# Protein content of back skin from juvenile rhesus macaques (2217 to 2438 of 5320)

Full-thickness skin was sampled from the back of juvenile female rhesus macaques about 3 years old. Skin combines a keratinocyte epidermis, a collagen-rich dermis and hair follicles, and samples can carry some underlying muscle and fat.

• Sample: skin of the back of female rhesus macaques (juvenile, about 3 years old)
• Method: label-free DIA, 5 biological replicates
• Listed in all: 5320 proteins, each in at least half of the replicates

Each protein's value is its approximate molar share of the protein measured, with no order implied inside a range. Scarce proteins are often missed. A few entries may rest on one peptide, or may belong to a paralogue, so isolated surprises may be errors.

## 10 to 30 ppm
Gene or accession,Protein name
A0A0H4LDQ5,Immunglobulin light chain variable region
A0A0H4LDU5,Immunglobulin light chain variable region
A0A0H4LJI9,Immunglobulin light chain variable region
A0A1D5Q0P9,
A0A1D5Q3T2,
A0A1D5Q602,
A0A1D5Q9I3,
A0A1D5QBE5,
A0A1D5QBZ3,
A0A1D5QCN5,
A0A1D5QDB1,
A0A1D5QFW4,
A0A1D5QIV8,
A0A1D5QJS5,
A0A1D5QJW4,
A0A1D5QKM8,
A0A1D5QL96,
A0A1D5QMC0,
A0A1D5QPP4,
A0A1D5QQ14,
A0A1D5QRV5,
A0A1D5QUA2,
A0A1D5QUI3,
A0A1D5QVI4,
A0A1D5QWZ2,
A0A1D5R194,
A0A1D5R3L5,
A0A1D5R7Q3,
A0A1D5RBJ0,
A0A1D5RD06,
A0A1D5RD66,
A0A1D5RDC1,
A0A1D5RHG2,
A0A1D5RIY4,
A0A1D5RL54,
AACS,Acetoacetyl-CoA synthetase
ABHD11,sn-1-specific diacylglycerol lipase ABHD11
ACOT13,Acyl-coenzyme A thioesterase 13
ADI1,Acireductone dioxygenase
AFG2A,ATPase family gene 2 protein homolog A
APCS,Pentraxin family member
ARSF,Arylsulfatase F
ATP2B4,Calcium-transporting ATPase
BAG3,BAG family molecular chaperone regulator 3
BAIAP2,BAR/IMD domain-containing adapter protein 2
BCL7C,BAF chromatin remodeling complex subunit BCL7C
BICD2,BICD cargo adaptor 2
BLOC1S3,Biogenesis of lysosome-related organelles complex 1 subunit 3
BTF3L4,Transcription factor BTF3
C14H11orf54,Mediator complex subunit 17
C14H11orf68,Basophilic leukemia-expressed protein Bles03
CACNA2D1,Voltage-dependent calcium channel subunit alpha-2/delta-1
CAD,"Carbamoyl-phosphate synthetase 2, aspartate transcarbamylase, and dihydroorotase"
CALB2,Calretinin
CAP2,Adenylyl cyclase-associated protein
CARM1,Histone-arginine methyltransferase CARM1
CCAR1,Cell division cycle and apoptosis regulator protein 1
CCDC22,Coiled-coil domain-containing protein 22
CCDC92,Coiled-coil domain containing 92
CD34,CD34 molecule
CD55,Complement decay-accelerating factor
CFDP1,Craniofacial development protein 1
CHP1,Calcineurin like EF-hand protein 1
COMP,Cartilage oligomeric matrix protein
COPS7A,COP9 signalosome complex subunit 7a
CRNN,Cornulin
CRYBG1,Crystallin beta-gamma domain containing 1
CSTF2,Cleavage stimulation factor subunit 2
CTNNBL1,Beta-catenin-like protein 1
DDX19A,RNA helicase
DERA,Deoxyribose-phosphate aldolase
DPEP1,Dipeptidase
EFL1,Elongation factor like GTPase 1
EGK_00589,Ras-related GTP-binding protein
EGK_01855,Niban 1/2/3 domain-containing protein
EGK_02495,Protein CGI-301
EGK_02846,Ig-like domain-containing protein
EGK_04781,Tensin-1
EGK_04975,Glypican-1
EGK_06064,"1-phosphatidylinositol 4,5-bisphosphate phosphodiesterase"
EGK_06888,Heat shock protein beta-2
EGK_06982,NLR family member X1
EGK_07119,"Isobutyryl-CoA dehydrogenase, mitochondrial"
EGK_09046,Metalloproteinase inhibitor 2
EGK_09713,"Asparagine--tRNA ligase, cytoplasmic"
EGK_09900,Nuclear factor 1
EGK_10078,Collagen alpha-3(V) chain
EGK_11226,"Oxygen-dependent coproporphyrinogen-III oxidase, mitochondrial"
EGK_11564,Inter-alpha-trypsin inhibitor heavy chain 4
EGK_12823,Ubiquinone biosynthesis protein
EGK_14136,Peptidase M14 domain-containing protein
EGK_16822,HIT domain-containing protein
EGK_17820,Perilipin
EGK_17842,Protein unc-45 homolog A
EGK_19726,"SEC24 homolog C, COPII coat complex component"
EGK_21273,Ig-like domain-containing protein
EHMT1,[histone H3]-lysine(9) N-methyltransferase
EI24,EI24 autophagy associated transmembrane protein
EIF2D,Eukaryotic translation initiation factor 2D
ELOC,Elongin-C
EML4,Echinoderm microtubule-associated protein-like 4
F6SMC2,
F6V585,
F6VTE1,
F6W2W2,
F6WI08,
F6Y8E2,
F7AS65,
F7CZ30,
F7D7T3,
F7D9J7,
F7FLB4,
F7FQQ0,
F7G828,
F7H239,
F7H398,
F7H6A2,
F7HA44,
F7HUG4,
FAM98A,Family with sequence similarity 98 member A
FAM98B,Family with sequence similarity 98 member B
FKBP4,peptidylprolyl isomerase
G7NGU1,
GCDH,"Glutaryl-CoA dehydrogenase, mitochondrial"
GGH,folate gamma-glutamyl hydrolase
GLB1,Beta-galactosidase
GOSR1,Golgi SNAP receptor complex member 1
GPS1,COP9 signalosome complex subunit 1
GPT,Alanine aminotransferase 1
GPT2,alanine transaminase
GSTA4,glutathione transferase
GUK1,Guanylate kinase
H9FRU4,
HPCAL1,Hippocalcin-like protein 1
HRSP12,2-iminobutanoate/2-iminopropanoate deaminase
HUWE1,E3 ubiquitin-protein ligase HUWE1
IMPDH2,Inosine-5'-monophosphate dehydrogenase
ISLR,Immunoglobulin superfamily containing leucine-rich repeat protein
KANSL1L,"Long-chain specific acyl-CoA dehydrogenase, mitochondrial"
LACTB2,Endoribonuclease LACTB2
LAMTOR1,Ragulator complex protein LAMTOR1
LCMT1,Leucine carboxyl methyltransferase 1
LEMD2,LEM domain-containing protein 2
LOC106992352,Uncharacterized protein
LOXL1,protein-lysine 6-oxidase
LTC4S,Leukotriene C4 synthase
MACF1,Microtubule-actin cross-linking factor 1 isoform a
MASP2,Mannan-binding lectin serine protease 2
MLEC,Malectin
MPI,Mannose-6-phosphate isomerase
MRPL40,Large ribosomal subunit protein mL40
MSRB3,L-methionine (R)-S-oxide reductase
MTA2,Metastasis associated 1 family member 2
NAGA,Alpha-galactosidase
NAPRT,Nicotinate phosphoribosyltransferase
NCK1,Cytoplasmic protein
NCSTN,Nicastrin
NEK9,Serine/threonine-protein kinase Nek9
NFRKB,Nuclear factor related to kappa-B-binding protein
NOP56,Nucleolar protein 56
NXN,Nucleoredoxin
PACSIN3,Protein kinase C and casein kinase substrate in neurons 3
PBLD,Phenazine biosynthesis-like domain-containing protein
PDCD10,Programmed cell death 10
PDIA5,Protein disulfide-isomerase A5
PECR,Peroxisomal trans-2-enoyl-CoA reductase
PEX14,Peroxisomal membrane protein PEX14
PHKB,Phosphorylase b kinase regulatory subunit
PITPNA,Phosphatidylinositol transfer protein alpha isoform
PLCD1,Phosphoinositide phospholipase C
PLXDC2,Plexin domain containing 2
PMM2,Phosphomannomutase
POLR2L,"DNA-directed RNA polymerases I, II, and III subunit RPABC5"
PPT1,Palmitoyl-protein thioesterase 1
PRKAR1A,cAMP-dependent protein kinase type I-alpha regulatory subunit
PRPF40A,Pre-mRNA-processing factor 40 homolog A
PSMB9,Proteasome subunit beta
PSMD6,26S proteasome non-ATPase regulatory subunit 6
PTBP3,Polypyrimidine tract-binding protein 3
PTCD2,"Pentatricopeptide repeat-containing protein 2, mitochondrial"
PTCD3,Small ribosomal subunit protein mS39
PTER,N-acetyltaurine hydrolase
RAB1A,"RAB1A, member RAS onco family"
RAB3GAP2,RAB3 GTPase activating non-catalytic protein subunit 2
RAVER1,Ribonucleoprotein PTB-binding 1
RBMS1,RNA binding motif single stranded interacting protein 1
RDH11,NADP-retinol dehydrogenase
RECQL,ATP-dependent DNA helicase
RPS6KA3,Ribosomal protein S6 kinase
S100B,Protein S100
SART3,"Spliceosome associated factor 3, U4/U6 recycling protein"
SCRN2,Secernin-2
SF3B5,Splicing factor 3B subunit 5
SH3GLB1,Endophilin-B1
SLC27A4,Arachidonate--CoA ligase
SMAP1,Succinate dehydrogenase complex assembly factor 4
SMARCA2,"SWI/SNF related, matrix associated, actin dependent regulator of chromatin, subfamily a, member 2"
SMC1A,Structural maintenance of chromosomes protein
SNX5,Sorting nexin
SPRYD7,SPRY domain-containing protein 7
SSBP1,"Single-stranded DNA-binding protein, mitochondrial"
SUN2,SUN domain-containing protein 2 isoform b
TAGLN3,Transgelin
TARDBP,TAR DNA-binding protein 43
THTPA,Thiamine-triphosphatase
TRNT1,"CCA tRNA nucleotidyltransferase 1, mitochondrial"
TSPYL5,Testis-specific Y-encoded-like protein 5
U2AF1,U2 small nuclear RNA auxiliary factor 1
UBA3,NEDD8-activating enzyme E1 catalytic subunit
UBAP1,Ubiquitin-associated protein 1
UBAP2L,Ubiquitin associated protein 2 like
UCHL3,Ubiquitin carboxyl-terminal hydrolase
UFL1,E3 UFM1-protein ligase 1
UMAD1,UBAP1-MVB12-associated (UMA) domain containing 1
VSNL1,Visinin-like protein 1
WDR83OS,Alpha-mannosidase
WIPF1,WAS/WASL interacting protein family member 1
XPO1,Exportin-1
YAP1,Yes1 associated transcriptional regulator
YTHDF3,YTH domain-containing family protein
YWHAQ,14-3-3 protein theta
ZC3H15,Zinc finger CCCH domain-containing protein 15